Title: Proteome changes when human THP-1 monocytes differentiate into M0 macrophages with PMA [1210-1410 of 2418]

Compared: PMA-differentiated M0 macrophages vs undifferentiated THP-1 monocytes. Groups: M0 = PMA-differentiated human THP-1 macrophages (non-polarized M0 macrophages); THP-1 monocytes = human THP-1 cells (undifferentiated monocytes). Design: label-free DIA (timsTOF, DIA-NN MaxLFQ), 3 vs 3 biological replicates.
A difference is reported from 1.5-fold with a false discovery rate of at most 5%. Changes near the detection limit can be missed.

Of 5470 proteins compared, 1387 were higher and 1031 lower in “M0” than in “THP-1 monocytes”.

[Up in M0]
MOGS (Mannosyl-oligosaccharide glucosidase): 2.4-fold, 3/3 agree; SLC25A6 (ADP/ATP translocase 3): 2.4-fold, 3/3 agree; ENG (Endoglin): 2.4-fold, 3/3 agree; SLC25A11 (Mitochondrial 2-oxoglutarate/malate carrier protein): 2.4-fold, 3/3 agree; ZYX (Zyxin): 2.4-fold, 3/3 agree; TIMM22 (Mitochondrial import inner membrane translocase subunit Tim22): 2.4-fold, 3/3 agree; VPS11 (Vacuolar protein sorting-associated protein 11 homolog): 2.4-fold, 3/3 agree; FTH1 (Ferritin heavy chain): 2.4-fold, 3/3 agree; RAB14 (Ras-related protein Rab-14): 2.3-fold, 3/3 agree; HACD3 (Very-long-chain (3R)-3-hydroxyacyl-CoA dehydratase 3): 2.3-fold, 3/3 agree; SFXN4 (Sideroflexin-4): 2.3-fold, 3/3 agree; NDUFB6 (NADH dehydrogenase [ubiquinone] 1 beta subcomplex subunit 6): 2.3-fold, 3/3 agree; NDUFB3 (NADH dehydrogenase [ubiquinone] 1 beta subcomplex subunit 3): 2.3-fold, 3/3 agree; PDP1 ([Pyruvate dehydrogenase [acetyl-transferring]]-phosphatase 1, mitochondrial): 2.3-fold, 3/3 agree; CPT2 (Carnitine O-palmitoyltransferase 2, mitochondrial): 2.3-fold, 3/3 agree; PON2 (Serum paraoxonase/arylesterase 2): 2.3-fold, 3/3 agree; PRDX3 (Thioredoxin-dependent peroxide reductase, mitochondrial): 2.3-fold, 3/3 agree; TMEM205 (Transmembrane protein 205): 2.3-fold, 3/3 agree; KGD4 (Alpha-ketoglutarate dehydrogenase component 4): 2.3-fold, 3/3 agree; ARSD (Arylsulfatase D): 2.3-fold, 3/3 agree; TMED1 (Transmembrane emp24 domain-containing protein 1): 2.3-fold, 3/3 agree.
SYVN1 (E3 ubiquitin-protein ligase synoviolin): 2.3-fold, 3/3 agree; MFN2 (Mitofusin-2): 2.3-fold, 3/3 agree; LYRM4 (LYR motif-containing protein 4): 2.3-fold, 3/3 agree; ATP6V1G1 (V-type proton ATPase subunit G 1): 2.3-fold, 3/3 agree; HK3 (Hexokinase-3): 2.3-fold, 3/3 agree; JUP (Junction plakoglobin): 2.3-fold, 3/3 agree; VPS41 (Vacuolar protein sorting-associated protein 41 homolog): 2.3-fold, 3/3 agree; HSDL1 (Inactive hydroxysteroid dehydrogenase-like protein 1): 2.3-fold, 3/3 agree; NAGK (N-acetyl-D-glucosamine kinase): 2.3-fold, 3/3 agree; TIMM29 (Mitochondrial import inner membrane translocase subunit Tim29): 2.3-fold, 3/3 agree; TRAM1 (Translocating chain-associated membrane protein 1): 2.3-fold, 3/3 agree; TANGO2 (Transport and Golgi organization protein 2 homolog): 2.3-fold, 3/3 agree; ACOT8 (Acyl-coenzyme A thioesterase 8): 2.3-fold, 3/3 agree; COL3A1 (Collagen alpha-1(III) chain): 2.3-fold, 3/3 agree; EMC2 (ER membrane protein complex subunit 2): 2.3-fold, 3/3 agree; SLC25A5 (ADP/ATP translocase 2): 2.3-fold, 3/3 agree; CD84 (SLAM family member 5): 2.3-fold, 3/3 agree; TIMM21 (Mitochondrial import inner membrane translocase subunit Tim21): 2.3-fold, 3/3 agree; CLEC3B (Tetranectin): 2.3-fold, 3/3 agree; EVI2B (Protein EVI2B): 2.3-fold, 3/3 agree; NCSTN (Nicastrin): 2.3-fold, 3/3 agree.
VMA12 (Vacuolar ATPase assembly protein VMA12): 2.3-fold, 3/3 agree; SLC17A5 (Sialin): 2.3-fold, 3/3 agree; MT-ND4 (NADH-ubiquinone oxidoreductase chain 4): 2.3-fold, 3/3 agree; MYO1C (Unconventional myosin-Ic): 2.3-fold, 3/3 agree; CDIPT (CDP-diacylglycerol--inositol 3-phosphatidyltransferase): 2.3-fold, 3/3 agree; COQ9 (Ubiquinone biosynthesis protein COQ9, mitochondrial): 2.3-fold, 3/3 agree; NME6 (Nucleoside diphosphate kinase 6): 2.3-fold, 2/2 agree; PCYOX1L (Prenylcysteine oxidase 1-like): 2.3-fold, 3/3 agree; ACOT9 (Acyl-coenzyme A thioesterase 9, mitochondrial): 2.3-fold, 3/3 agree; ALG2 (Alpha-1,3/1,6-mannosyltransferase ALG2): 2.3-fold, 3/3 agree; ATP6V1B2 (V-type proton ATPase subunit B, brain isoform): 2.3-fold, 3/3 agree; PACS1 (Phosphofurin acidic cluster sorting protein 1): 2.3-fold, 3/3 agree; MT-ATP6 (ATP synthase F(0) complex subunit a): 2.3-fold, 3/3 agree; DDRGK1 (DDRGK domain-containing protein 1): 2.3-fold, 3/3 agree; DGAT1 (Diacylglycerol O-acyltransferase 1): 2.3-fold, 3/3 agree; WDR81 (WD repeat-containing protein 81): 2.3-fold, 3/3 agree; NDUFA9 (NADH dehydrogenase [ubiquinone] 1 alpha subcomplex subunit 9, mitochondrial): 2.3-fold, 3/3 agree; MCUR1 (Mitochondrial calcium uniporter regulator 1): 2.3-fold, 2/2 agree; CALU (Calumenin): 2.3-fold, 3/3 agree; PCBD2 (Pterin-4-alpha-carbinolamine dehydratase 2): 2.3-fold, 3/3 agree; STIP1 (Stress-induced-phosphoprotein 1): 2.3-fold, 3/3 agree.
NOMO2 (BOS complex subunit NOMO2): 2.3-fold, 3/3 agree; MCL1 (Induced myeloid leukemia cell differentiation protein Mcl-1): 2.2-fold, 3/3 agree; EMC6 (ER membrane protein complex subunit 6): 2.2-fold, 3/3 agree; ATG7 (Ubiquitin-like modifier-activating enzyme ATG7): 2.2-fold, 3/3 agree; ACBD5 (Acyl-CoA-binding domain-containing protein 5): 2.2-fold, 3/3 agree; FGR (Tyrosine-protein kinase Fgr): 2.2-fold, 3/3 agree; ERGIC3 (Endoplasmic reticulum-Golgi intermediate compartment protein 3): 2.2-fold, 3/3 agree; EXOG (Nuclease EXOG, mitochondrial): 2.2-fold, 3/3 agree; TXNRD2 (Thioredoxin reductase 2, mitochondrial): 2.2-fold, 3/3 agree; MR1 (Major histocompatibility complex class I-related protein 1): 2.2-fold, 3/3 agree; BLOC1S2 (Biogenesis of lysosome-related organelles complex 1 subunit 2): 2.2-fold, 3/3 agree; PMPCA (Mitochondrial-processing peptidase subunit alpha): 2.2-fold, 3/3 agree; AP3M2 (AP-3 complex subunit mu-2): 2.2-fold, 3/3 agree; TMEM65 (Transmembrane protein 65): 2.2-fold, 3/3 agree; LAMTOR5 (Ragulator complex protein LAMTOR5): 2.2-fold, 3/3 agree; HIBADH (3-hydroxyisobutyrate dehydrogenase, mitochondrial): 2.2-fold, 3/3 agree; SSBP2 (Single-stranded DNA-binding protein 2): 2.2-fold, 3/3 agree; NISCH (Nischarin): 2.2-fold, 3/3 agree; CREG1 (Protein CREG1): 2.2-fold, 3/3 agree; PDHX (Pyruvate dehydrogenase protein X component, mitochondrial): 2.2-fold, 3/3 agree; VKORC1L1 (Vitamin K epoxide reductase complex subunit 1-like protein 1): 2.2-fold, 3/3 agree.
TBC1D17 (TBC1 domain family member 17): 2.2-fold, 3/3 agree; GALNT7 (N-acetylgalactosaminyltransferase 7): 2.2-fold, 3/3 agree; PIP4P2 (Type 2 phosphatidylinositol 4,5-bisphosphate 4-phosphatase): 2.2-fold, 3/3 agree; ORMDL1 (ORM1-like protein 1): 2.2-fold, 3/3 agree; EMC1 (ER membrane protein complex subunit 1): 2.2-fold, 3/3 agree; LONP2 (Lon protease homolog 2, peroxisomal): 2.2-fold, 3/3 agree; STARD3 (StAR-related lipid transfer protein 3): 2.2-fold, 3/3 agree; IGF2R (Cation-independent mannose-6-phosphate receptor): 2.2-fold, 3/3 agree; ADPGK (ADP-dependent glucokinase): 2.2-fold, 3/3 agree; NDUFAF5 (Arginine-hydroxylase NDUFAF5, mitochondrial): 2.2-fold, 3/3 agree; HTT (Huntingtin): 2.2-fold, 3/3 agree; EXD2 (Exonuclease 3'-5' domain-containing protein 2): 2.2-fold, 3/3 agree; IMMT (MICOS complex subunit MIC60): 2.2-fold, 3/3 agree; CMC4 (Cx9C motif-containing protein 4): 2.2-fold, 3/3 agree; TRIP10 (Cdc42-interacting protein 4): 2.2-fold, 3/3 agree; CYTH4 (Cytohesin-4): 2.2-fold, 3/3 agree; NME3 (Nucleoside diphosphate kinase 3): 2.2-fold, 3/3 agree.

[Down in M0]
DAZAP1 (DAZ-associated protein 1): 1.8-fold, 3/3 agree; GTF2I (General transcription factor II-I): 1.8-fold, 3/3 agree; TOP3A (DNA topoisomerase 3-alpha): 1.8-fold, 2/2 agree; TIPRL (TIP41-like protein): 1.8-fold, 3/3 agree; NOSIP (Nitric oxide synthase-interacting protein): 1.8-fold, 3/3 agree; SMC3 (Structural maintenance of chromosomes protein 3): 1.8-fold, 3/3 agree; POGZ (Pogo transposable element with ZNF domain): 1.8-fold, 3/3 agree; CWC25 (Pre-mRNA-splicing factor CWC25 homolog): 1.8-fold, 3/3 agree; CPNE1 (Copine-1): 1.8-fold, 3/3 agree; HMGB1 (High mobility group protein B1): 1.8-fold, 3/3 agree; ZNG1B (Zinc-regulated GTPase metalloprotein activator 1B): 1.8-fold, 3/3 agree; CENPC (Centromere protein C): 1.8-fold, 3/3 agree; ACAT2 (Acetyl-CoA acetyltransferase, cytosolic): 1.8-fold, 3/3 agree; NXT2 (NTF2-related export protein 2): 1.8-fold, 3/3 agree; ADSL (Adenylosuccinate lyase): 1.8-fold, 3/3 agree; ORC5 (Origin recognition complex subunit 5): 1.8-fold, 3/3 agree; POU2F1 (POU domain, class 2, transcription factor 1): 1.8-fold, 3/3 agree; RASSF4 (Ras association domain-containing protein 4): 1.8-fold, 2/2 agree; SMARCE1 (SWI/SNF-related matrix-associated actin-dependent regulator of chromatin subfamily E member 1): 1.8-fold, 3/3 agree; AGTRAP (Type-1 angiotensin II receptor-associated protein): 1.8-fold, 3/3 agree; RPS6KB1 (Ribosomal protein S6 kinase beta-1): 1.8-fold, 3/3 agree; SPTBN1 (Spectrin beta chain, non-erythrocytic 1): 1.8-fold, 3/3 agree; UTP3 (Something about silencing protein 10): 1.8-fold, 3/3 agree; YWHAH (14-3-3 protein eta): 1.8-fold, 3/3 agree.
METTL1 (tRNA (guanine-N(7)-)-methyltransferase): 1.8-fold, 3/3 agree; EED (Polycomb protein EED): 1.8-fold, 3/3 agree; SP1 (Transcription factor Sp1): 1.8-fold, 3/3 agree; CDKN2C (Cyclin-dependent kinase 4 inhibitor C): 1.8-fold, 3/3 agree; ADAP1 (Arf-GAP with dual PH domain-containing protein 1): 1.8-fold, 3/3 agree; RNF181 (E3 ubiquitin-protein ligase RNF181): 1.8-fold, 3/3 agree; HMGB2 (High mobility group protein B2): 1.8-fold, 3/3 agree; SLC1A5 (Neutral amino acid transporter B(0)): 1.8-fold, 3/3 agree; SAP130 (Histone deacetylase complex subunit SAP130): 1.8-fold, 3/3 agree; SRPK1 (SRSF protein kinase 1): 1.8-fold, 3/3 agree; SUGP2 (SURP and G-patch domain-containing protein 2): 1.8-fold, 3/3 agree; MBNL1 (Muscleblind-like protein 1): 1.8-fold, 3/3 agree; MGMT (Methylated-DNA--protein-cysteine methyltransferase): 1.8-fold, 3/3 agree; CFAP20 (Cilia- and flagella-associated protein 20): 1.8-fold, 3/3 agree; STK4 (Serine/threonine-protein kinase 4): 1.8-fold, 3/3 agree; ZNRD2 (Protein ZNRD2): 1.8-fold, 3/3 agree; BLTP3B (Bridge-like lipid transfer protein family member 3B): 1.8-fold, 2/2 agree; FASTKD2 (FAST kinase domain-containing protein 2, mitochondrial): 1.8-fold, 3/3 agree; SMC6 (Structural maintenance of chromosomes protein 6): 1.8-fold, 2/2 agree; HCFC1 (Host cell factor 1): 1.8-fold, 3/3 agree; ZMYM3 (Zinc finger MYM-type protein 3): 1.8-fold, 3/3 agree; LATS1 (Serine/threonine-protein kinase LATS1): 1.8-fold, 3/3 agree; QRICH1 (Transcriptional regulator QRICH1): 1.8-fold, 3/3 agree; ADD1 (Alpha-adducin): 1.8-fold, 3/3 agree.
RPE (Ribulose-phosphate 3-epimerase): 1.8-fold, 3/3 agree; INPP5D (Phosphatidylinositol 3,4,5-trisphosphate 5-phosphatase 1): 1.8-fold, 3/3 agree; NME1 (Nucleoside diphosphate kinase A): 1.8-fold, 3/3 agree; DRG1 (Developmentally-regulated GTP-binding protein 1): 1.8-fold, 3/3 agree; EIF4ENIF1 (Eukaryotic translation initiation factor 4E transporter): 1.8-fold, 3/3 agree; GABPA (GA-binding protein alpha chain): 1.8-fold, 3/3 agree; CSDE1 (Cold shock domain-containing protein E1): 1.8-fold, 3/3 agree; CBLL1 (E3 ubiquitin-protein ligase Hakai): 1.8-fold, 3/3 agree; CDC40 (Pre-mRNA-processing factor 17): 1.8-fold, 3/3 agree; HGH1 (Protein HGH1 homolog): 1.8-fold, 3/3 agree; AATF (Protein AATF): 1.8-fold, 3/3 agree; ECM1 (Extracellular matrix protein 1): 1.8-fold, 3/3 agree; ASH2L (Set1/Ash2 histone methyltransferase complex subunit ASH2): 1.8-fold, 3/3 agree; ARPP19 (cAMP-regulated phosphoprotein 19): 1.8-fold, 3/3 agree; LIN7C (Protein lin-7 homolog C): 1.8-fold, 2/2 agree; MTHFD1L (Monofunctional C1-tetrahydrofolate synthase, mitochondrial): 1.8-fold, 3/3 agree; PIK3R1 (Phosphatidylinositol 3-kinase regulatory subunit alpha): 1.8-fold, 3/3 agree; PSTPIP2 (Proline-serine-threonine phosphatase-interacting protein 2): 1.8-fold, 3/3 agree; NFYB (Nuclear transcription factor Y subunit beta): 1.8-fold, 3/3 agree; EEF2K (Eukaryotic elongation factor 2 kinase): 1.8-fold, 3/3 agree; MAFG (Transcription factor MafG): 1.8-fold, 3/3 agree; TTC4 (Tetratricopeptide repeat protein 4): 1.8-fold, 3/3 agree; PRKCA (Protein kinase C alpha type): 1.8-fold, 3/3 agree; AKAP1 (A-kinase anchor protein 1, mitochondrial): 1.7-fold, 3/3 agree.
WDR4 (tRNA (guanine-N(7)-)-methyltransferase non-catalytic subunit WDR4): 1.7-fold, 3/3 agree; CLASP2 (CLIP-associating protein 2): 1.7-fold, 3/3 agree; VAMP8 (Vesicle-associated membrane protein 8): 1.7-fold, 3/3 agree; PPP6C (Serine/threonine-protein phosphatase 6 catalytic subunit): 1.7-fold, 3/3 agree; EXOC6 (Exocyst complex component 6): 1.7-fold, 3/3 agree; TAX1BP1 (Tax1-binding protein 1): 1.7-fold, 3/3 agree; SMC5 (Structural maintenance of chromosomes protein 5): 1.7-fold, 2/2 agree; TMEM263 (Transmembrane protein 263): 1.7-fold, 3/3 agree; BTF3 (Transcription factor BTF3): 1.7-fold, 3/3 agree; PES1 (Pescadillo homolog): 1.7-fold, 3/3 agree; UVRAG (UV radiation resistance-associated gene protein): 1.7-fold, 3/3 agree; CTU2 (Cytoplasmic tRNA 2-thiolation protein 2): 1.7-fold, 3/3 agree; REXO4 (RNA exonuclease 4): 1.7-fold, 3/3 agree; ERI1 (3'-5' exoribonuclease 1): 1.7-fold, 2/2 agree; RAD21 (Double-strand-break repair protein rad21 homolog): 1.7-fold, 3/3 agree; FDPS (Farnesyl pyrophosphate synthase): 1.7-fold, 3/3 agree; NFYC (Nuclear transcription factor Y subunit gamma): 1.7-fold, 3/3 agree; STAG2 (Cohesin subunit SA-2): 1.7-fold, 3/3 agree; POLR1G (DNA-directed RNA polymerase I subunit RPA34): 1.7-fold, 3/3 agree; TXLNG (Gamma-taxilin): 1.7-fold, 3/3 agree; RXRA (Retinoic acid receptor RXR-alpha): 1.7-fold, 3/3 agree; POLR3B (DNA-directed RNA polymerase III subunit RPC2): 1.7-fold, 3/3 agree; C8orf33 (UPF0488 protein C8orf33): 1.7-fold, 3/3 agree; TXNDC9 (Thioredoxin domain-containing protein 9): 1.7-fold, 3/3 agree.
UTP18 (U3 small nucleolar RNA-associated protein 18 homolog): 1.7-fold, 3/3 agree; PDS5A (Sister chromatid cohesion protein PDS5 homolog A): 1.7-fold, 3/3 agree; RING1 (E3 ubiquitin-protein ligase RING1): 1.7-fold, 3/3 agree; TTI2 (TELO2-interacting protein 2): 1.7-fold, 2/2 agree.